**Homo sapiens TPPP2 – Tubulin polymerization-promoting protein family member 2**

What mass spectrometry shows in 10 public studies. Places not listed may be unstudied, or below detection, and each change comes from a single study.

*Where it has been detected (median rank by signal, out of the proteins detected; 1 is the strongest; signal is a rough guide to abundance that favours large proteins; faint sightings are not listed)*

  semen; rank 400 of 1800 (1 study)
  sperm; rank 690 of 3300 (8 studies, middle half 260 to 1900)
  testis; rank 1700 of 5700 (1 study)
  HFFF2 cells; rank 3400 of 6700 (1 study)